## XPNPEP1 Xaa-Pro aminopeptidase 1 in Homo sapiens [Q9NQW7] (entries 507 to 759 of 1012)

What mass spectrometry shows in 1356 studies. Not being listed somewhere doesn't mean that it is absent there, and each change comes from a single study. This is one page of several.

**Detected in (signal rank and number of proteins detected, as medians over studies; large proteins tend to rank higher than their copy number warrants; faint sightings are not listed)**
• NCI-H2030 cells: #1500 of 5600 (2 studies, 1200 to 1900)
• astrocytes (Homo sapiens with Severe acute respiratory syndrome coronavirus 2): #1500 of 5600 (1 study)
• Huh7 cells: #1800 of 7400 (9 studies, middle half 1400 to 2200)
• MO3.13 cells: #1200 of 3200 (1 study)
• cerebellum: #1300 of 3700 (5 studies, 760 to 1600)
• anterior lens capsule: #1500 of 5500 (1 study)
• SUIT-2 cells: #990 of 2300 (2 studies, 970 to 1000)
• cardiac microtissue: #1200 of 3300 (1 study)
• cytotrophoblast progenitor cells: #1100 of 2900 (1 study)
• lung tumor: #1400 of 4700 (5 studies, 700 to 1900)
• Capan-2 cells: #1000 of 2400 (3 studies, 920 to 1200)
• neural stem cell spheroids: #1100 of 2600 (1 study)
• CD8+ T cell clones: #1100 of 2800 (1 study)
• SW620 cells: #1700 of 6500 (5 studies, 1100 to 2400)
• SeAx cells: #1200 of 3500 (1 study)
• embryoid bodies: #1800 of 7200 (1 study)
• tear fluid and conjunctival cells: #700 of 1100 (1 study)
• IMR-90 cells: #1800 of 7500 (1 study)
• H1299 cells: #1800 of 7300 (3 studies, 1100 to 2300)
• MCF7 and T47D cells: #1800 of 7400 (1 study)
• keratinocytes: #1400 of 4100 (6 studies, 910 to 1600)
• Expi293F cells: #1200 of 3400 (1 study)
• amygdala: #880 of 1700 (1 study)
• JSQ-3 cells: #1200 of 3300 (1 study)
• HPAC cells: #1000 of 2400 (3 studies, 820 to 1100)
• endometrium: #1300 of 4000 (1 study)
• AC16 cells: #1700 of 6500 (2 studies, 1700 to 1800)
• heart: #1300 of 3500 (4 studies, 770 to 1600)
• T47D cells: #1400 of 4300 (8 studies, middle half 1100 to 1500)
• thrombus: #900 of 1800 (2 studies, 340 to 1500)
• SW1710 cells: #1100 of 2500 (1 study)
• intermediate monocytes: #1400 of 4100 (1 study)
• MKN cells: #1000 of 2200 (1 study)
• prostate cancer organoids: #1800 of 7100 (1 study)
• colorectal adenoma: #1600 of 5200 (2 studies, 1200 to 1900)
• placental villi: #1200 of 3200 (1 study)
• glioblastoma tumor: #1200 of 3100 (1 study)
• A549 cells: #1700 of 6400 (25 studies, middle half 1300 to 1800)
• intestine: #1000 of 2200 (1 study)
• A549 cells (Homo sapiens with Influenza B virus): #1600 of 5300 (1 study)
• 293T cells: #1600 of 5400 (2 studies, 1400 to 1700)
• 2102Ep cells: #1200 of 3200 (1 study)
• subcutaneous adipose tissue: #1200 of 3100 (4 studies, 880 to 3200)
• NCI-H1975 cells: #1600 of 5500 (2 studies, 1100 to 2100)
• Huh7 xenograft tumor (Homo sapiens with Mus musculus): #1400 of 4400 (1 study)
• WM239A cells: #1800 of 7200 (1 study)
• SUIT-2.028 cells: #910 of 1700 (1 study)
• DKFZ-BT66 cells: #1700 of 5700 (1 study)
• SK-N-BE(2) cells: #1800 of 6600 (2 studies, 1700 to 1800)
• dentate gyrus: #1500 of 4900 (1 study)
• JJN-3 cells: #2000 of 8400 (1 study)
• placental villi (Homo sapiens with Zika virus): #1200 of 3200 (1 study)
• HEL cells: #1600 of 5500 (1 study)
• hepatic progenitor cells: #1300 of 3400 (1 study)
• meibomian gland carcinoma cells: #1400 of 3800 (1 study)
• MDA-MB-468 cells: #1700 of 5600 (5 studies, 1500 to 1700)
• skin: #1300 of 3400 (9 studies, middle half 1000 to 1900)
• Merkel cell carcinoma xenograft tumor (Homo sapiens with Mus musculus): #2300 of 11000 (1 study)
• BT-474 cells: #1700 of 5800 (4 studies, 810 to 2100)
• BLM cells: #2000 of 7700 (1 study)
• iPSC-derived cardiomyocyte differentiation culture: #1500 of 4400 (1 study)
• pluripotent stem cells: #1700 of 5600 (1 study)
• K562 cells: #1700 of 5900 (23 studies, middle half 1500 to 2200)
• infrarenal aorta: #1100 of 2300 (1 study)
• SW480 and SW620 cells: #1400 of 3700 (1 study)
• 3D intestinal model (Homo sapiens with Entamoeba histolytica): #790 of 1200 (1 study)
• tumor-associated macrophages: #1500 of 4700 (2 studies, 750 to 2300)
• thymus: #1200 of 3100 (1 study)
• breast cell lines: #1100 of 2300 (1 study)
• substantia nigra: #1600 of 5000 (2 studies, 1100 to 2100)
• DAOY cells: #1700 of 5900 (2 studies, 1300 to 2200)
• temporal lobe: #1400 of 3800 (1 study)
• stem cell-derived cerebral organoids: #1700 of 5600 (1 study)
• HT-1080 cells: #1600 of 5000 (5 studies, 1200 to 1900)
• 3D intestinal model: #740 of 1100 (1 study)
• 143B cells: #1500 of 4500 (1 study)
• MUTZ-3 cells: #1500 of 4200 (1 study)
• HMEC-1 cells: #1300 of 3300 (1 study)
• skeletal muscle: #1100 of 2400 (13 studies, middle half 960 to 1300)
• placenta: #910 of 1600 (3 studies, 860 to 950)
• semen: #960 of 1800 (1 study)
• induced hepatocytes: #1700 of 5900 (1 study)
• myocardium: #1200 of 2800 (1 study)
• WPMY-1 cells: #1300 of 3100 (1 study)
• circulating osteoprogenitor cells: #1200 of 2900 (1 study)
• spleen: #1300 of 3200 (1 study)
• Hs 766T cells: #1100 of 2400 (2 studies, 970 to 1300)
• high-grade glioma: #1400 of 3500 (2 studies, 1300 to 1400)
• triple-negative breast cancer cells: #1100 of 2300 (1 study)
• glioblastoma stem cells: #1400 of 3400 (1 study)
• diffuse intrinsic pontine glioma cells: #1200 of 2600 (1 study)
• A375R cells: #1700 of 5600 (1 study)
• T24 cells: #1800 of 5700 (3 studies, 1600 to 2200)
• naive T cells: #1700 of 5400 (1 study)
• SK-N-BE(2) cells (Homo sapiens with Human alphaherpesvirus 3): #1700 of 5600 (1 study)
• B cells: #1500 of 4400 (2 studies, 1300 to 1800)
• epidermal keratinocytes: #1200 of 2600 (2 studies, 890 to 1500)
• HPDE cells: #1200 of 2500 (1 study)
• chronic lymphocytic leukemia cells: #1400 of 3800 (3 studies, 1300 to 1900)
• myospheres: #1200 of 2500 (1 study)
• iris: #1200 of 2800 (1 study)
• brainstem: #1500 of 4000 (1 study)
• SK-BR-3 cells: #1700 of 5600 (1 study)
• thyroid gland: #1500 of 4100 (2 studies, 1400 to 1600)
• H4 neuroglioma cells: #1400 of 3500 (1 study)
• interventricular septum: #1700 of 5400 (1 study)
• astrocytes (Homo sapiens with Human immunodeficiency virus 1 with Severe acute respiratory syndrome coronavirus 2): #1800 of 5600 (1 study)
• embryonic stem cells: #2000 of 7200 (5 studies, 850 to 2400)
• air-liquid interface bronchial epithelial cultures (Homo sapiens with Rhinovirus C): #1000 of 1900 (1 study)
• MIA PaCa-2 cells: #1800 of 5600 (10 studies, middle half 1500 to 2200)
• acute myeloid leukemia cells: #1600 of 4300 (1 study)
• SK-N-SH cells (Homo sapiens with West Nile virus): #1300 of 3200 (1 study)
• primary hepatocytes: #1700 of 5400 (2 studies, 1600 to 1900)
• BT-20 cells: #1900 of 6000 (2 studies, 1500 to 2200)
• HFF-1 cells: #1600 of 4700 (4 studies, 1200 to 2000)
• esophagus: #1800 of 5800 (3 studies, 1000 to 1900)
• MCF7-TR cells: #1400 of 3100 (1 study)
• SK-MEL-2 cells: #2000 of 6600 (1 study)
• HK-2 cells: #1600 of 4600 (2 studies, 390 to 2900)
• OVCAR-8 cells: #1900 of 6000 (1 study)
• trophectoderm-like cells: #2200 of 8600 (1 study)
• SK-OV-3 cells: #1600 of 4400 (4 studies, 960 to 2300)
• SK-N-SH cells (Homo sapiens with Japanese encephalitis virus): #1400 of 3200 (1 study)
• CHLA-266 cells: #1300 of 2700 (1 study)
• bone marrow leukemic blasts: #1100 of 2200 (1 study)
• JHOC-5 cells: #2000 of 6900 (2 studies, 1900 to 2100)
• PC-3 and PC-3M cells: #1200 of 2600 (1 study)
• CD3+ T cells: #1400 of 3100 (1 study)
• HCC1937 cells: #1600 of 4100 (1 study)
• hematopoietic stem cells: #1400 of 3500 (1 study)
• perirhinal cortex: #1700 of 4900 (1 study)
• WM-266-4 cells: #1200 of 2500 (1 study)
• SCC13 cells: #1600 of 4400 (1 study)
• adrenal gland: #2000 of 6300 (3 studies, 1700 to 3600)
• liver: #1700 of 4700 (20 studies, middle half 1500 to 2100)
• BE(2)-C cells: #1800 of 5400 (2 studies, 1600 to 2100)
• NCI-H292 cells: #1100 of 2000 (1 study)
• prostate cancer cells: #2300 of 8400 (2 studies, 1600 to 2900)
• MD55A3 cells: #2200 of 7700 (1 study)
• pancreatic tumor stroma: #1100 of 1900 (1 study)
• KURAMOCHI cells: #1800 of 5100 (1 study)
• HepG2 cells: #2000 of 6200 (19 studies, middle half 1500 to 2600)
• SU.86.86 cells: #2200 of 7900 (1 study)
• C-33 A cells: #920 of 1400 (1 study)
• activated CD4+ T cells: #1500 of 3400 (1 study)
• RD cells (Homo sapiens with Enterovirus A71): #1300 of 2600 (1 study)
• skull bone marrow: #1600 of 4300 (1 study)
• HFF-1 cells (Homo sapiens with Human betaherpesvirus 5): #1800 of 5100 (1 study)
• NCM460 cells: #920 of 1300 (1 study)
• skeletal muscle fibers: #1200 of 2200 (3 studies, 1000 to 1200)
• parietal cortex: #1500 of 3700 (1 study)
• MCF-7 cells: #1700 of 4600 (29 studies, middle half 1300 to 2300)
• RPTEC/TERT1 cells: #1400 of 3300 (2 studies, 1000 to 1900)
• myotubes: #1300 of 2500 (3 studies, 670 to 1500)
• esophageal epithelium: #1300 of 2500 (1 study)
• breast: #1300 of 2600 (3 studies, 1200 to 1300)
• appendix: #1100 of 2000 (1 study)
• hepatic stellate cells: #2000 of 6400 (1 study)
• naive B cells: #1400 of 3300 (2 studies, 980 to 1900)
• podocytes: #1300 of 2700 (2 studies, 1000 to 1600)
• CD8+ T cells: #1300 of 2600 (3 studies, 1300 to 1600)
• LUHMES cells: #1800 of 4700 (2 studies, 1300 to 2200)
• PNT1A cells: #1900 of 5300 (1 study)
• right atrial appendage: #1600 of 3900 (1 study)
• NIH:OVCAR-3 cells: #1800 of 4900 (1 study)
• 786-O cells: #1100 of 1900 (2 studies, 780 to 1500)
• IMR-32 cells: #1400 of 3200 (1 study)
• entorhinal cortex: #1800 of 4800 (1 study)
• EBC-1 cells: #2200 of 7100 (1 study)
• SW480 cells: #2200 of 6900 (7 studies, 860 to 2900)
• frontal lobe: #1400 of 3000 (1 study)
• aortic smooth muscle cells: #1900 of 5300 (1 study)
• RPMI-8226 cells: #2000 of 6200 (2 studies, 1900 to 2200)
• LPS141 cells: #2100 of 6600 (1 study)
• Patu-T cells: #1400 of 2800 (1 study)
• anus: #1300 of 2600 (1 study)
• oral squamous cell carcinoma: #1800 of 4600 (1 study)
• prostate tumor xenograft: #1000 of 1500 (1 study)
• HFF-1 cells (Homo sapiens with Monkeypox virus): #1400 of 3000 (1 study)
• C1R cells: #1300 of 2200 (1 study)
• femoral artery: #1600 of 3600 (1 study)
• cortical neurons: #1200 of 2200 (1 study)
• LX-2 cells: #2300 of 7300 (2 studies, 1800 to 2800)
• epidermis: #1200 of 1900 (1 study)
• visceral adipose tissue: #1200 of 1900 (2 studies, 860 to 1500)
• ascending colon: #1300 of 2300 (1 study)
• germinal vesicle oocytes: #2100 of 6000 (1 study)
• bile: #1200 of 2000 (2 studies)
• HMC3 cells: #2400 of 8100 (2 studies, 910 to 3900)
• adipose-derived stem cells: #1500 of 3100 (1 study)
• UMRC-2 cells: #1300 of 2400 (1 study)
• tonsil: #1900 of 5000 (1 study)
• LN-229 cells: #1500 of 2900 (1 study)
• SK-N-SH cells: #1600 of 3300 (1 study)
• HGEK-16 gingival keratinocytes (Homo sapiens with Aggregatibacter aphrophilus): #1600 of 3300 (1 study)
• HGEK-16 gingival keratinocytes (Homo sapiens with Aggregatibacter aphrophilus with Aggregatibacter actinomycetemcomitans): #1600 of 3300 (1 study)
• HGEK-16 gingival keratinocytes: #1500 of 3100 (1 study)
• aortic valve: #1700 of 3800 (1 study)
• rectal cancer: #1700 of 4000 (1 study)
• MKL-1 cells (Homo sapiens with Merkel cell polyomavirus): #1700 of 3900 (1 study)
• HepAD38 cells: #1800 of 4400 (1 study)
• MDA-MB-436 cells: #1100 of 1600 (1 study)
• breast tumor: #1700 of 3700 (6 studies, 930 to 2700)
• LGG275 astrocytoma cells: #2000 of 5300 (1 study)
• colon submucosa/wall: #1500 of 3000 (1 study)
• VCaP cells: #2200 of 6300 (2 studies, 1600 to 2800)
• occipital cortex: #1700 of 3800 (1 study)
• NBL-S cells: #1800 of 3900 (1 study)
• mitral valve: #1500 of 3000 (1 study)
• tumor pericytes: #2100 of 5600 (1 study)
• induced regulatory T cells: #1700 of 3500 (1 study)
• imBMEP-A cells: #1700 of 3500 (1 study)
• temporal cortex: #2000 of 4800 (2 studies)
• ChiPS4 cells: #1800 of 3900 (1 study)
• hepatocyte-like cells: #1700 of 3300 (1 study)
• differentiated neurons: #1600 of 3200 (1 study)
• CD4+ CAR-T cells: #2100 of 5100 (1 study)
• decidua: #1300 of 1900 (1 study)
• hTERT-BJ-5ta fibroblasts: #1400 of 2300 (1 study)
• PeTa cells: #1800 of 3700 (1 study)
• adipose tissue mast cells: #1600 of 3000 (1 study)
• NT2-D1 cells: #2000 of 4800 (1 study)
• umbilical cord blood: #1400 of 2200 (1 study)
• skin tumor: #2400 of 6500 (1 study)
• adipocytes: #1800 of 3700 (2 studies, 820 to 2800)
• QH cells: #1700 of 3500 (1 study)
• conventional CD4+ T cells: #1600 of 3000 (1 study)
• thoracic aorta: #2400 of 6800 (1 study)
• hepatocytes: #1900 of 4100 (7 studies, 1400 to 3300)
• 2-cell embryo: #2300 of 6100 (1 study)
• iPSC-derived podocytes: #1700 of 3400 (1 study)
• OV231 cells: #2500 of 7200 (1 study)
• PEO1 cells: #2400 of 6300 (1 study)
• proximal tubular epithelial cells: #2400 of 6400 (1 study)
• thyroid: #1400 of 2100 (2 studies, 1200 to 1500)
• hepatocyte spheroids: #1700 of 3200 (3 studies, 1100 to 1900)
• neuroepithelial stem cells: #1700 of 3200 (1 study)
• pelvis bone marrow: #2200 of 5500 (1 study)
• ERα-CALUX cells: #2100 of 4700 (1 study)
• iPSC-derived cardioids: #2000 of 4600 (1 study)
• CaOV3 cells: #2200 of 5000 (1 study)
• urinary bladder: #2100 of 4600 (1 study)
• prostate: #1500 of 2500 (3 studies, 690 to 2300)
• HCT-15 cells: #2300 of 5900 (2 studies, 2100 to 2600)
• middle temporal gyrus: #1700 of 3200 (1 study)
• NUGC cells: #1500 of 2200 (1 study)
• NLF cells: #1900 of 3600 (1 study)
• blood: #1800 of 3400 (1 study)
• bladder cancer cell lines: #2200 of 4900 (1 study)
• 451Lu cells: #2000 of 4000 (1 study)
• A549-ACE2 cells (Homo sapiens with Severe acute respiratory syndrome-related coronavirus): #2400 of 5700 (1 study)
• PANC-1 and stellate cell co-culture: #1500 of 2200 (1 study)
• HD-MB03 cells: #2100 of 4300 (2 studies)